**TFG domain-containing protein (B0205.8), Caenorhabditis elegans**

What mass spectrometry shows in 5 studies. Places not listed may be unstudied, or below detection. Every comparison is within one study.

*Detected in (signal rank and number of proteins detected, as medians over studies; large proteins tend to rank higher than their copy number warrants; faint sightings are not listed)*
• whole organism — no. 1300 of 3200 (2 studies, 610 to 2000)
• whole body — no. 2900 of 4900 (2 studies, 2800 to 3000)

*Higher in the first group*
• whole L1 larvae of Caenorhabditis elegans lin-52(n771) mutants; UV-B (60 mJ/cm2, 6 h) vs mock treatment: 1.7x (n=5)
• whole adult C. elegans worms; day 5 vs day 1 of adulthood, wild type: 1.8x (n=4)
• whole adult C. elegans worms; day 15 vs day 1 of adulthood, wild type: 2.3x (n=4)

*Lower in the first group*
• whole adult C. elegans worms; daf-2(e1370) vs wild type, both at day 15 of adulthood: 2.7x (n=4)